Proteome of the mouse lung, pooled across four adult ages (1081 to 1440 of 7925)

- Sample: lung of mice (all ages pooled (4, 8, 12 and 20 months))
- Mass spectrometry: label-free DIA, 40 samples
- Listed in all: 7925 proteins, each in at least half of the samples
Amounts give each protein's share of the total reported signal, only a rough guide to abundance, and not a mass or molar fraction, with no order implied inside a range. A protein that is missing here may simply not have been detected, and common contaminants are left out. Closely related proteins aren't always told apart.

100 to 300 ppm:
Akr1b8; Aldh3b1; Aox3; Aprt; Arl6ip5; Camk2d; Cavin3; Cfh; Chd4; Cnn3; Cops4; Dctn1; Dusp3; Dync1i2.
Ear1; Efemp1; Eif3b; Eif4a3; Eif4b; Endod1; Erp29; Fermt3; G3bp1; Gnas; H1-1; Hm13; Igfbp7; Ighv1-42.
Kank2; Lamb1; Lman1; Macroh2a2; Mat2a; Mgp; Mpc2; Mtatp8; Mtch2; Myo6; Ndufb10; Ndufb2; Nedd8; Nherf1.
Nsfl1c; Nt5e; Pck2; Pdcd6; Pdcd6ip; Pf4; Pgm1; Pgrmc2; Plscr3; Pltp; Psmc3; Ptma; Rad23b; Reep5.
Rpl37a; Sarnp; Sec11a; Sec31a; Septin4; Septin9; Slc25a1; Snrnp70; Spcs2; Spcs3; Stx12; Suclg2; Tbc1d8b; Tmem30a.
Tpd52l2; Trappc3; Txndc12; Ugp2.

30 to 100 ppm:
Abcd3; Abi1; Acadsb; Acin1; Aco1; Acsl5; Actn2; Adsl.
Adss2; Ahnak2; Akr7a2; Alad; Aldh3a1; Alyref; Anpep; Ap1b1.
Ap3b1; Apeh; Apex1; Api5; Arcn1; Arf6; Arl6ip1; Arpc5l.
Arpin; Aspn; Astn2; Atl3; Atp5mj; Atp6v0c; Atp6v0d1; Auh.
Bax; Bcap31; Blvra; Brk1; Bsg; Btf3l4; Camp; Cast.
Cbx3; Cd74; Cd82; Cdc37; Cdh1; Cdh13; Celf2; Cemip2.
Cenpv; Ces1f; Cfd; Chchd3; Chmp4b; Ckap4; Cldn18; Clip1.
Clu; Cmpk2; Comt; Copb1; Coro7; Cox6a1; Cr1l; Crkl.
Cse1l; Ctbp1; Ctss; Cyp2s1; Cyth3; Dad1; Dcps; Dctn3.
Ddb1; Ddi2; Ddx1; Ddx17; Ddx6; Dek; Dhx15; Diaph1.
Dlc1; Dnajc8; Dnm3; Dync1li1; Ear6; Ech1; Eif3a; Eif3e.
Eif4a2; Eif6; Eml1; Eng; Eprs1; Eps8l2; Epx; Esyt2.
Etf1; Ewsr1; F2; FAM120A; Fau; Fbn2; Fhod1; Fis1.
Flot2; Fmo3; Fubp1; Galk1; Gbp2; Gclc; Gda; Get3.
Gmfb; Gmppb; Gnai3; Gng2; Gpd1l; Grhpr; Gstt2; Gstz1.
H2-Aa; Hdac1; Hdhd2; Hdlbp; Hprt1; Hrg; Hspa2; Iars2.
Ighv10-1; Igkv5-39; Igkv8-27; Ipo5; Jagn1; Kank3; Kif13b; Kif5b.
Kpna4; Lap3; Ldb3; Letm1; Lin7c; Lrrc47; Lsm3; Lsm4.
Luc7l2; Macrod1; Magoh/Magohb; Magt1; Map2k1; Mbnl2; Mdp1; Mecp2.
Mfge8; Mgst3; Mlec; Mmut; Mogs; Mpc1; Msra; Mtch1.
Mtdh; Myo3b; Myzap; Naca; Nans; Napa; Nars1; Ndufa10.
Ndufa8; Ndufa9; Ndufb11; Ndufb9; Ndufc2; Ndufs2; Ndufs8; Ndufv1.
Nit1; Nnt; Npepps; Nrp1; Nucks1; Ola1; Orm1; Ostc.
Ostf1; Otub1; Pald1; Pcmt1; Pcyox1; Pdlim7; Pdxk; Pgam2.
Pgm5; Pgp; Pgs1; Picalm; Pik3c2g; Plin3; Pmm2; Ppa1.
Ppa2; Ppl; Ppm1a; Ppm1f; Ppp1r12a; Prdx4; Prkca; Psmb3.
Psmb7; Psmc4; Psmc5; Psmd1; Psmd13; Psmd14; Psmd2; Psmd3.
Psmd6; Psmd8; Psmd9; Ptgr2; Ptgr3; Ptpa; Ptprc; Pygm.
Qki; Raly; Rap2a; Rbbp4; Rbm39; Rgs5; Rnpep; Rpn2.
Rras2; Rrbp1; Ruvbl1; Sacm1l; Samm50; Sap18; Scel; Sdhc.
Sec23a; Sec61a1; Septin8; Serpinf2; Sf3b3; Slc25a10; Smap2; Snap23.
Snrpa; Snu13; Snw1; Sord; Spon1; Src; Ssb; Stat1.
Stat3; Stmn1; Sumo1; Tapbp; Tfrc; Timm13; Tm9sf3; Tmx3.
Tnks1bp1; Top1; Tra2b; Trim28; U2af1; U2af2; Uap1l1; Ube2m.
Ubqln1; Uggt1; Utrn; Vamp8; Vapb; Vars1; Vcam1; Vps26b.
Vps4a; Vta1; Vti1b; Vtn; Xpo1; Ybx1.